Whole-cell proteome of Thermococcus kodakarensis TS559 grown at 65 °C [1-495 of 991]

Thermococcus kodakarensis is a hyperthermophilic archaeon from a marine hydrothermal setting. It grows best at about 85 °C, so 65 °C is a cool condition for it. Cell lysates of strain TS559, a laboratory strain used for genetic work in this organism, were precipitated and digested. The resulting peptides were identified by shotgun mass spectrometry and counted by spectra.

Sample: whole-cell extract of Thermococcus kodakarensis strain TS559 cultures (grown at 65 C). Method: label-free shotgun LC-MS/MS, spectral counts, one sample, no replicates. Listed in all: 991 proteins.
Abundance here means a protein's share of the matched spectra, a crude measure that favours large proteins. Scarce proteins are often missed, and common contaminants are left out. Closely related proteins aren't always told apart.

gene	name	amount (ppm)
gdhA	Glutamate dehydrogenase	23000
tuf	Elongation factor 1-alpha	17000
TK0895	S-layer protein	15000
fbp	Fructose-1,6-bisphosphate aldolase/phosphatase	9200
TK1025	DUF4855 domain-containing protein	8600
glyA	Serine hydroxymethyltransferase	7500
TK0537	Peroxiredoxin	7400
TK1983	Pyruvate synthase subunit PorA	6500
TK1292	Phosphoenolpyruvate synthase	6400
iorA	Indolepyruvate oxidoreductase subunit IorA	5500
TK1980	2-oxoisovalerate:ferredoxin oxidoreductase, alpha subunit	5500
TK1177	Deblocking aminopeptidase	5400
TK1984	Pyruvate:ferredoxin oxidoreductase, beta subunit	4700
trmBL2	DNA-binding HTH-type transcriptional repressor TrmBL2	4500
TK0955	Sugar-phosphate nucleotidyltransferase	4400
TK0186	Multiple substrate aminotransferase	4400
TK0944	acetate--CoA ligase (ADP-forming)	4300
arcE	Arginine synthetase ArcE	4300
thsA	Thermosome subunit alpha	4100
TK2217	2-amino-3-oxobutyrate coenzyme A ligase	4000
TK0665	acetate--CoA ligase (ADP-forming)	3800
TK0781	Deblocking aminopeptidase	3700
TK1481	NADH:polysulfide oxidoreductase	3300
fdxA	Ferredoxin	3000
TK1981	2-oxoisovalerate:ferredoxin oxidoreductase, beta subunit	2900
porG	Pyruvate/ketoisovalerate oxidoreductases common subunit gamma	2900
TK2278	Myo-inositol-1-phosphate synthase	2900
ftsZ1	Cell division protein FtsZ 1	2800
TK1840	Metal-dependent carboxypeptidase	2700
TK2076	Probable formate dehydrogenase, alpha subunit	2600
gcvT	Probable aminomethyltransferase	2600
fusA	Elongation factor 2	2400
gcvPB	Probable glycine dehydrogenase (decarboxylating) subunit 2	2200
TK0844	Tungsten-containing oxidoreductase	2100
TK0548	Aminotransferase	2100
TK1736	Vitamin B12-dependent ribonucleotide reductase	1900
TK0139	acetate--CoA ligase (ADP-forming)	1900
iorB	Indolepyruvate oxidoreductase subunit IorB	1800
TK1083	DNA-directed RNA polymerase subunit beta	1800
TK0814	Type A flavoprotein	1800
thrS	Threonine--tRNA ligase	1800
eno	Enolase	1700
mat	S-adenosylmethionine synthase	1700
TK2074	Glutamate synthase beta chain-related oxidoreductase	1700
tdh	L-threonine 3-dehydrogenase	1700
rbcL	Ribulose bisphosphate carboxylase	1600
TK0465	acetate--CoA ligase (ADP-forming)	1600
TK1548	Probable serine--glyoxylate aminotransferase, class V	1600
TK0943	acetate--CoA ligase (ADP-forming)	1600
TK0705	NADP-dependent glyceraldehyde-3-phosphate dehydrogenase (Non-phosphorylating)	1400
mtnP	S-methyl-5'-thioadenosine phosphorylase	1300
sorA	Superoxide reductase	1300
rpo1N	DNA-directed RNA polymerase subunit Rpo1N	1200
TK1094	Alanine aminotransferase	1200
rpl3	Large ribosomal subunit protein uL3	1200
TK1085	Protein disulfide oxidoreductase	1200
thsB	Thermosome subunit beta	1200
TK1325	Ferredoxin:NADP oxidoreductase, alpha subunit	1200
pckG	Phosphoenolpyruvate carboxykinase [GTP]	1100
TK1966	D-3-phosphoglycerate dehydrogenase	1100
TK0502	Zinc-dependent protease, TldD/PmbA family	1100
TK1186	CBS domain-containing protein	1100
TK2049	Acylamino acid-releasing enzyme	1100
TK1998	Uncharacterized protein	1100
TK0556	Putative methylthioribose-1-phosphate isomerase	1100
TK0116	Sarcosine oxidase, alpha subunit	1100
TK0499	Zinc-dependent protease, TldD/PmbA family	1000
gcvPA	Probable glycine dehydrogenase (decarboxylating) subunit 1	1000
TK2101	Ornithine aminotransferase	990
rps4e	Small ribosomal subunit protein eS4	970
TK1880	acetate--CoA ligase (ADP-forming)	960
eif2g	Translation initiation factor 2 subunit gamma	940
TK2145	Radical SAM core domain-containing protein	890
TK1088	Digeranylgeranylglycerophospholipid reductase	880
gap	Glyceraldehyde-3-phosphate dehydrogenase	870
rpl7ae	Large ribosomal subunit protein eL8	870
rpl1	Large ribosomal subunit protein uL1	860
TK0845	Oxidoreductase, aldo/keto reductase family	860
ftsZ2	Cell division protein FtsZ 2	860
rpl10	Large ribosomal subunit protein uL10	860
argF	Ornithine carbamoyltransferase	850
deoA	AMP phosphorylase	840
dnaG	DNA primase DnaG	820
TK1979	2-oxoisovalerate:ferredoxin oxidoreductase, delta subunit	820
TK0141	UPF0173 metal-dependent hydrolase TK0141	810
pdxS	Pyridoxal 5'-phosphate synthase subunit PdxS	800
TK1326	Ferredoxin:NADP oxidoreductase, beta subunit	800
TK1804	ABC-type dipeptide/oligopeptide transport system, probable periplasmic component	790
ppa	Inorganic pyrophosphatase	780
rpl18	Large ribosomal subunit protein uL18	770
atpA	A-type ATP synthase subunit A	760
bpsA	N(4)-bis(aminopropyl)spermidine synthase	760
rps5	Small ribosomal subunit protein uS5	750
rpo1C	DNA-directed RNA polymerase subunit Rpo1C	740
TK1684	Ferredoxin:NADP oxidoreductase, alpha subunit	730
TK0967	Xaa-Pro dipeptidase	710
atpB	A-type ATP synthase subunit B	710
serS	Serine--tRNA ligase	710
ahcY	Adenosylhomocysteinase	700
TK1557	Predicted dehydrogenase	690
TK0117	Sarcosine oxidase, beta subunit	690
rpl4	Large ribosomal subunit protein uL4	680
TK2239	PhoI-related type II restriction endonuclease	680
TK0475	3-hexulose-6-phosphate synthase	680
alaS	Alanine--tRNA ligase	670
rps4	Small ribosomal subunit protein uS4	670
TK2160	Radical SAM core domain-containing protein	660
purA	Adenylosuccinate synthetase	660
TK1850	Peptidyl-prolyl cis-trans isomerase	660
TK0349	ATPase involved in chromosome partitioning, ParA/MinD family	650
TK1626	CBS domain-containing protein	620
TK0699	Zinc-dependent protease, TldD/PmbA family	620
pyrG	CTP synthase	610
rps2	Small ribosomal subunit protein uS2	610
TK0752	Acylamino acid-releasing enzyme	610
rpl2	Large ribosomal subunit protein uL2	610
rps11	Small ribosomal subunit protein uS11	600
TK1102	Proteasome assembly chaperone family protein	600
TK0453	Type I-A CRISPR-associated protein Cas7/Csa2	600
TK1982	Pyruvate synthase subunit PorD	590
TK1997	Carbamoyltransferase	580
apgM	2,3-bisphosphoglycerate-independent phosphoglycerate mutase	580
TK1299	NAD(P)H sulfur oxidoreductase (CoA-dependent)	580
tyrS	Tyrosine--tRNA ligase	570
TK1174	Predicted acetyltransferase, isoleucine patch superfamily	570
albA	DNA/RNA-binding protein Alba	570
TK0462	CRISPR-associated autoregulator, DevR family	560
rps7	Small ribosomal subunit protein uS7	560
TK1781	ArgE/DapE-related deacylase	560
gatE	Glutamyl-tRNA(Gln) amidotransferase subunit E	560
TK1685	Ferredoxin:NADP oxidoreductase, beta subunit	560
asnS	Asparagine--tRNA ligase	550
TK0795	5-methylcytosine restriction system, GTPase subunit	550
TK0778	Toprim domain-containing protein	550
flaB1	Flagellin B1	550
TK1492	Calcineurin-like phosphoesterase domain-containing protein	540
TK0423	prolyl oligopeptidase	540
TK0730	ABC-type transport system involved in Fe-S cluster assembly, permease component	540
rpl6	Large ribosomal subunit protein uL6	530
rps8	Small ribosomal subunit protein uS8	530
rps19e	Small ribosomal subunit protein eS19	530
rps12	Small ribosomal subunit protein uS12	520
glyS	Glycine--tRNA ligase	520
gltX	Glutamate--tRNA ligase	520
TK2268	Aminotransferase	510
rps3	Small ribosomal subunit protein uS3	510
TK0304	NADH oxidase	510
rpl11	Large ribosomal subunit protein uL11	510
TK2246	Plant-type L-asparaginase	510
rps6e	Small ribosomal subunit protein eS6	500
TK0330	Methylmalonyl-CoA epimerase	500
TK0675	Radical SAM core domain-containing protein	490
htkA	Archaeal histone HTkA	490
rps17	Small ribosomal subunit protein uS17	490
rpl5	Large ribosomal subunit protein uL5	490
fttA	Transcription termination factor FttA	480
valS	Valine--tRNA ligase	480
deoC	Deoxyribose-phosphate aldolase	480
TK2114	4Fe4S-binding SPASM domain-containing protein	470
rps9	Small ribosomal subunit protein uS9	470
hydB	Cytosolic NiFe-hydrogenase, beta subunit	470
TK1157	CDC48/VCP homolog, AAA superfamily	470
rpl30	Large ribosomal subunit protein uL30	470
TK2075	4Fe-4S cluster-binding protein	470
Pk-cdcA	CDC48/VCP homolog, AAA superfamily	460
TK1879	Uncharacterized protein	460
TK0853	UPF0284 protein TK0853	460
TK1482	Probable 6-oxopurine nucleoside phosphorylase	460
ileS	Isoleucine--tRNA ligase	460
TK0953	Predicted ATPase, AAA superfamily, containing PIN and KH nucleic acid-binding domains	450
rps13	Small ribosomal subunit protein uS13	450
TK1460	site-specific DNA-methyltransferase (adenine-specific)	450
psmA	Proteasome subunit alpha	450
TK0826	Rubrerythrin diiron-binding domain-containing protein	450
serK	ADP-dependent L-serine kinase SerK	450
fni	Isopentenyl-diphosphate delta-isomerase	440
htkB	Archaeal histone HTkB	440
radA	DNA repair and recombination protein RadA	440
gatD	Glutamyl-tRNA(Gln) amidotransferase subunit D	440
TK0441	peptidylprolyl isomerase	440
infB	Probable translation initiation factor IF-2	430
rps3ae	Small ribosomal subunit protein eS1	430
rtcB	tRNA-splicing ligase RtcB	430
TK1990	cysteine desulfurase	430
TK1643	Indolepyruvate oxidoreductase subunit IorA	420
rpl22	Large ribosomal subunit protein uL22	420
idsA	Isoprenyl diphosphate synthase	420
TK2157	Phosphoserine phosphatase	420
rpl14	Large ribosomal subunit protein uL14	420
cysS	Cysteine--tRNA ligase	410
TK0313	ArgE/DapE-related deacylase	410
TK0775	Deblocking aminopeptidase	410
TK1130	2-oxoglutarate synthase subunit KorA	410
TK2021	Iron-sulfur cluster carrier protein	410
TK0544	Molybdenum cofactor biosynthesis protein B	400
rps24e	Small ribosomal subunit protein eS24	400
aspS	Aspartate--tRNA(Asp) ligase	400
eif5a	Translation initiation factor 5A	400
TK0698	Zinc-dependent protease, TldD/PmbA family	400
upp	Uracil phosphoribosyltransferase	390
ndk	Nucleoside diphosphate kinase	390
TK2148	Phosphate ABC transporter substrate-binding protein	390
ftsY	Signal recognition particle receptor FtsY	390
rpl31e	Large ribosomal subunit protein eL31	390
TK0540	Metal-dependent phosphohydrolase, HD superfamily	390
TK1737	Xanthine/guanine phosphoribosyltransferase	380
rps15	Small ribosomal subunit protein uS15	380
rps8e	Small ribosomal subunit protein eS8	380
TK1125	2-oxoglutarate synthase subunit KorA	370
nadA	Quinolinate synthase	370
rps19	Small ribosomal subunit protein uS19	360
TK1579	ABC-type multidrug transport system, ATPase component	360
TK2063	Cupin type-2 domain-containing protein	360
TK1959	Replication factor A complex, RPA32 subunit	360
TK0187	Predicted glutamine amidotransferase, class I	360
TK2042	ATPase, RecA superfamily	360
pyrE	Orotate phosphoribosyltransferase	350
TK2091	Membrane bound hydrogenase, NiFe-hydrogenase large subunit 2	350
pyrH	Uridylate kinase	350
rpl21e	Large ribosomal subunit protein eL21	350
TK0436	ABC-type transporter, ATPase component, fused to acetyltransferase domain	350
TK1789	ATPase, RecA superfamily	350
TK1149	Methylmalonyl-CoA mutase, N-terminus of large subunit	350
TK1158	site-specific DNA-methyltransferase (adenine-specific)	350
pfdA1	Prefoldin subunit alpha 1	340
TK0569	Uncharacterized protein	340
rpl13	Large ribosomal subunit protein uL13	340
vapC	Ribonuclease VapC	340
eif2b	Translation initiation factor 2 subunit beta	330
TK0180	Acetyl-CoA acetyltransferase	330
TK0551	D-isomer specific 2-hydroxyacid dehydrogenase	330
tpiA	Triosephosphate isomerase	330
TK1108	Phosphoglucomutase/phosphomannomutase	330
TK1109	mannose-1-phosphate guanylyltransferase	330
rrp41	Exosome complex component Rrp41	330
metG	Methionine--tRNA ligase	320
pheT	Phenylalanine--tRNA ligase beta subunit	320
hydG	Cytosolic NiFe-hydrogenase, gamma subunit	320
rpl10e	Large ribosomal subunit protein uL16	320
flpA	Fibrillarin-like rRNA/tRNA 2'-O-methyltransferase	320
TK0710	Heavy-metal chelation domain-containing protein	310
TK1618	Phosphoesterase	300
TK1263	DUF2666 domain-containing protein	300
TK1910	ATPase, RecA superfamily	300
rpl18e	Large ribosomal subunit protein eL18	300
TK1055	thioredoxin-dependent peroxiredoxin	300
TK1031	Predicted ATPase, RNase L inhibitor homolog	290
TK0226	DUF1641 domain-containing protein	290
TK0072	Tungsten-containing oxidoreductase	290
TK1312	4-vinyl reductase 4VR domain-containing protein	290
rpo5	DNA-directed RNA polymerase subunit Rpo5	290
TK0155	RecJ-like exonuclease, containing OB-fold nucleic acid-binding domains	280
top6B	Type 2 DNA topoisomerase 6 subunit B	280
fba	Fructose-bisphosphate aldolase class 1	280
TK2090	Membrane bound hydrogenase, NiFe-hydrogenase large subunit 1	280
TK2077	4Fe-4S cluster-binding protein	280
TK2243	Butyrate kinase	270
nnrE	Bifunctional NAD(P)H-hydrate repair enzyme	270
proS	Proline--tRNA ligase	270
TK1227	Predicted regulator of amino acid metabolism, containing ACT domain	270
TK1406	glycogen phosphorylase	270
pgk	Phosphoglycerate kinase	270
TK0650	Rubrerythrin-related protein	270
TK1961	Replication factor A complex, RPA41 subunit	270
TK1424	Fucose isomerase	270
TK1550	Asparaginyl-tRNA synthetase-related protein (N-truncation)	260
rfcS	Replication factor C small subunit	260
pxpA	5-oxoprolinase subunit A	260
TK0929	Anhydromevalonate phosphate decarboxylase	260
TK0506	Predicted GTPase, containing TGS domain	260
TK0219	Bifunctional protein GlmU	260
TK0914	3-hydroxy-3-methylglutaryl coenzyme A reductase	260
udp	Uridine phosphorylase	260
TK0629	Chemotaxis signal transduction protein	250
Tk-hypD	hydrogenase expression/formation protein HypD	250
TK0184	snoRNP component, Nop56p/58p homolog	250
TK0329	Lysine/arginine/ornithine transport system kinase	250
rrp4	Exosome complex component Rrp4	250
psmB2	Proteasome subunit beta 2	240
TK0181	Hydroxymethylglutaryl-CoA synthase	240
lysS	Lysine--tRNA ligase	240
TK1304	Uncharacterized protein	240
rpl24	Large ribosomal subunit protein uL24	240
TK1032	Hydrogenase expression/formation protein HypE	230
pcn1	DNA polymerase sliding clamp 1	230
guaB	Inosine-5'-monophosphate dehydrogenase	230
TK1056	Rubrerythrin-related protein	230
glpK	Glycerol kinase	230
moaA	Probable GTP 3',8-cyclase	230
TK2242	Beta-ribofuranosylaminobenzene 5'-phosphate synthase	230
hisS	Histidine--tRNA ligase	230
eif2a	Translation initiation factor 2 subunit alpha	230
prs	Ribose-phosphate pyrophosphokinase	230
TK1688	Predicted transcription regulator, containing DNA-binding HTH domain	230
TK0494	Bifunctional carboxypeptidase/aminoacylase	220
TK1708	UDP-glucose 4-epimerase	220
TK1397	Glycerophosphoryl diester phosphodiesterase	220
TK2171	Uncharacterized protein	220
TK1234	lipoate--protein ligase	220
TK1249	Phosphomevalonate dehydratase large subunit	220
TK0463	CRISPR-associated protein CXXC-CXXC domain-containing protein	220
TK1993	Hydrogenase expression/formation protein HypE	220
TK2232	Hydrolase, metallo-beta-lactamase superfamily	220
TK0817	2-oxoglutarate synthase subunit KorA	220
TK2163	Tungsten-containing glyceraldehyde-3-phosphate:ferredoxin oxidoreductase	220
TK0828	NAD(P)H:rubredoxin oxidoreductase	210
TK1676	nicotinate phosphoribosyltransferase	210
glmS	Glutamine--fructose-6-phosphate aminotransferase [isomerizing]	210
TK2244	Indolepyruvate: ferredoxin oxidoreductase, beta subunit	210
TK1165	Predicted AP endonuclease	210
rpl15e	Large ribosomal subunit protein eL15	210
gcvH	Probable glycine cleavage system H protein	210
tgtA	tRNA-guanine(15) transglycosylase	210
TK0976	Putative snRNP Sm-like protein	210
TK0454	CRISPR-associated protein, Csa5 family	200
TK0750	DUF1931 domain-containing protein	200
TK0816	2-oxoacid:ferredoxin oxidoreductase, beta subunit	200
TK2130	ATP:corrinoid adenosyltransferase	200
speH	S-adenosylmethionine decarboxylase proenzyme	200
TK0952	ATPase involved in chromosome partitioning, ParA/MinD family	200
polC	DNA polymerase II large subunit	200
TK0868	Probable bis(5'-adenosyl)-triphosphatase, HIT family	200
flaB2	Flagellin B2	200
TK0289	Pyruvate-formate lyase	200
pfdB	Prefoldin subunit beta	200
TK0481	RNA-binding protein, containing KH domain	190
fen	Flap endonuclease 1	190
top6A	Type 2 DNA topoisomerase 6 subunit A	190
hydD	Cytosolic NiFe-hydrogenase, delta subunit	190
TK1124	2-oxoacid:ferredoxin oxidoreductases, beta subunit	190
TK1974	Carboxymuconolactone decarboxylase-related protein	190
TK1627	Homoserine dehydrogenase	190
taw1	S-adenosyl-L-methionine-dependent tRNA 4-demethylwyosine synthase	190
TK1912	Aminopeptidase, family M28, containing PA domain	190
TK0185	Ribose 1,5-bisphosphate isomerase	190
TK1455	Xaa-Pro aminopeptidase	190
rrp42	Exosome complex component Rrp42	190
Tk-mae	Malic enzyme	180
TK0648	TRP-repeat-containing protein	180
TK1231	UDP-N-acetyl-D-mannosamine dehydrogenase	180
TK1008	Fe-containing alcohol dehydrogenase	180
guaAB	GMP synthase [glutamine-hydrolyzing] subunit B	180
TK1953	PRC-barrel domain-containing protein	180
TK0058	Hydrolase, HAD superfamily	180
TK2213	Bipolar DNA helicase	180
TK1284	Deglycase TK1284	180
TK2112	Adenosine monophosphate-protein transferase	180
TK0170	Endonuclease IV	180
TK1060	Rubrerythrin diiron-binding domain-containing protein	180
TK1129	2-oxoacid:ferredoxin oxidoreductases, beta subunit	170
TK1282	molybdopterin molybdotransferase	170
map	Methionine aminopeptidase	170
TK1040	Uncharacterized protein	170
trpS	Tryptophan--tRNA ligase	170
TK0703	Radical SAM core domain-containing protein	170
adkA	Adenylate kinase	170
TK1777	Phosphopentomutase	170
rpl37ae	Large ribosomal subunit protein eL43	170
rpl15	Large ribosomal subunit protein uL15	170
TK1230	UDP-N-acetylglucosamine 2-epimerase	160
TK2127	acetate--CoA ligase (ADP-forming)	160
rpl14e	Large ribosomal subunit protein eL14	160
TK1686	4-phosphopantoate--beta-alanine ligase	160
rnj	Ribonuclease J	160
TK1172	TBP-interacting protein	160
TK2166	ArgE/DapE-related deacylase	160
rpl12	Large ribosomal subunit protein P1	160
TK2117	Molybdenum cofactor biosynthesis protein MoeB	160
TK1622	Methylmalonyl-CoA decarboxylase, alpha subunit	160
TK0558	Uncharacterized protein	160
rps28e	Small ribosomal subunit protein eS28	150
rps10	Small ribosomal subunit protein uS10	150
TK0399	Uncharacterized protein	150
TK1711	Sugar-phosphate nucleotydyltransferase	150
TK2298	Anaerobic ribonucleoside-triphosphate reductase	150
egsA	Glycerol-1-phosphate dehydrogenase [NAD(P)+]	150
TK0460	DEAD/DEAH box helicase, fused to N-terminal HD domain	150
pgiA	Glucose-6-phosphate isomerase	150
fau-1	Probable ribonuclease FAU-1	150
TK1393	Anaerobic glycerol 3-phosphate dehydrogenase	150
TK0348	Prokaryotic stomatin	150
TK1801	ABC-type dipeptide/oligopeptide transport system, ATPase component	150
TK2007	Iron-sulfur cluster carrier protein	150
mptA	GTP cyclohydrolase MptA	140
prf1	Peptide chain release factor subunit 1	140
TK0119	Proline dehydrogenase, alpha subunit	140
rgy	Reverse gyrase	140
rps17e	Small ribosomal subunit protein eS17	140
srp54	Signal recognition particle 54 kDa protein	140
pol	DNA polymerase	140
TK1035	Predicted glutamine amidotransferase, class II	140
gyaR	Glyoxylate reductase	140
rpl19e	Large ribosomal subunit protein eL19	140
coaBC	Coenzyme A biosynthesis bifunctional protein CoaBC	140
TK0773	Predicted ATP-dependent endonuclease, OLD family	140
truB	Probable tRNA pseudouridine synthase B	140
TK0632	Chemotaxis response regulator	140
arcS	Archaeosine synthase subunit alpha	140
TK1037	Metallophosphoesterase, calcineurin superfamily	140
dapAL	Uncharacterized DapA-like lyase TK1237	130
TK1188	Bifunctional protein GlmU	130
TK1809	4-alpha-glucanotransferase	130
pcp	Pyrrolidone-carboxylate peptidase	130
TK1298	DUF1464 domain-containing protein	130
TK1800	ABC-type dipeptide/oligopeptide transport system, ATPase component	130
TK0736	Short-chain alcohol dehydrogenase	130
TK0701	ATPase, ParA/MinD family, containing ferredoxin domains	130
TK1024	Hypothetical membrane protein	130
TK0702	ATPase, ParA/MinD family, containing ferredoxin domains	130
TK1497	phosphopyruvate hydratase	130
TK0438	Uncharacterized protein	130
TK0732	Iron-molybdenum cofactor-binding protein	130
rpl34e	Large ribosomal subunit protein eL34	130
lig	DNA ligase	130
rpl44e	Large ribosomal subunit protein eL42	130
TK2199	Uncharacterized protein	130
TK1916	Carbon-nitrogen hydrolase	120
leuS	Leucine--tRNA ligase	120
TK1215	Membrane bound hydrogenase, NiFe-hydrogenase large subunit 2	120
glmM	Probable phosphoglucosamine mutase	120
TK0561	Adenylosuccinate lyase	120
hypA	Hydrogenase maturation factor HypA	120
TK1590	UPF0273 protein TK1590	120
rpl32e	Large ribosomal subunit protein eL32	120
rpo3	DNA-directed RNA polymerase subunit Rpo3	120
cetZ	Tubulin-like protein CetZ	120
TK1161	dihydropteroate synthase	120
psmB1	Proteasome subunit beta 1	120
*Y		120
TK1004	UDP-glucose 4-epimerase	120
cmk	Cytidylate kinase	120
TK0893	Pyruvate fromate-lyase activating enzyme-related protein, radical SAM superfamily	120
speE	Polyamine aminopropyltransferase	120
TK2025	Uncharacterized protein	120
TK1608	Uncharacterized protein	120
TK0864	histidinol-phosphate transaminase	120
TK1881	Transcription regulator, ArsR family	120
TK0239	Methionine--tRNA ligase	120
TK0731	ABC-type transport system involved in Fe-S cluster assembly, ATPase component	120
suhB	Fructose-1,6-bisphosphatase/inositol-1-monophosphatase	120
TK0019	Predicted ABC-type transport system, ATPase component	120
glnA	Glutamine synthetase	110
pheS	Phenylalanine--tRNA ligase alpha subunit	110
TK2040	Microsomal dipeptidase homolog	110
TK0107	Manganese-dependent transcription regulator	110
rpl18a	Large ribosomal subunit protein eL20	110
TK1769	Predicted transcription regulator, DUF118 helix-turn-helix family	110
tmcA	tRNA(Met) cytidine acetyltransferase TmcA	110
dphB	Diphthine synthase	110
panB	3-methyl-2-oxobutanoate hydroxymethyltransferase	110
flaB3	Flagellin B3	110
TK1009	5-methylcytosine restriction system, GTPase subunit	110
TK0984	Alanyl-tRNA synthetase-related protein (Partial)	110
pyrD	Dihydroorotate dehydrogenase B (NAD(+)), catalytic subunit	110
TK0110	Hydrolase, HAD superfamily	110
TK1471	Aspartate racemase	110
rtcA	RNA 3'-terminal phosphate cyclase	110
TK1853	Type II/IV secretion system ATPase	110
TK2078	4Fe-4S cluster-binding protein	110
rpl30e	Large ribosomal subunit protein eL30	110
TK1086	Predicted transcription regulator, ArsR family	110
TK1147	Predicted type II restriction endonuclease	110
TK0375	Probable maleate cis-trans isomerase	110
TK1967	Distant homolog of phosphate transport system regulator PhoU	110
TK1123	2-oxoacid:ferredoxin oxidoreductases, gamma subunit	110
TK2134	Transcription regulator, Lrp/AsnC family	100
nusA	Probable transcription termination protein NusA	100
pyk	Pyruvate kinase	100
TK0131	DUF505 domain-containing protein	100
TK1466	ArgE/DapE-related deacylase	100
TK2065	Predicted RNA-binding protein, containing TRAM domain	100
TK2169	Zinc-dependent protease, TldD/PmbA family	100
TK1578	Hypothetical membrane protein, conserved	100
pyrB	Aspartate carbamoyltransferase catalytic subunit	100
mtaD	5-methylthioadenosine/S-adenosylhomocysteine deaminase	100
tfb1	Transcription initiation factor IIB 1	100
rfcL	Replication factor C large subunit	100
rpl23	Large ribosomal subunit protein uL23	100
pdxT	Pyridoxal 5'-phosphate synthase subunit PdxT	100
TK0719	Molybdate/tungstate import ATP-binding protein WtpC	100
TK2089	Membrane bound hydrogenase, NiFe-hydrogenase small subunit	100
TK2052	Predicted transcription regulator, Lrp/AsnC family	98
TK0020	DUF4276 family protein	98
TK0524	Rubredoxin	98
TK1477	MEMO1 family protein TK1477	98
TK0232	N-acetyltransferase, GNAT family	98
argS	Arginine--tRNA ligase	98
TK0523	Rubrerythrin	98
Tko1797	Phosphomannomutase-related protein	98
TK0875	Saccharopine reductase	96
TK1896	3-isopropylmalate dehydratase	96
TK0724	Iron-molybdenum cofactor-binding protein	96
tbp	TATA-box-binding protein	96
TK1112	RNA-binding protein, containing KH domain	96
TK0735	Hydrolase, metallo-beta-lactamase superfamily	96

Glutamate dehydrogenase, the ferredoxin-dependent pyruvate, 2-oxoisovalerate and indolepyruvate oxidoreductases, and several ADP-forming acetyl-CoA synthetases rank high. Together these fit an organism that ferments peptides and amino acids. The bifunctional fructose-1,6-bisphosphate aldolase/phosphatase of archaeal gluconeogenesis, the S-layer protein and elongation factor 1-alpha are also among the most abundant.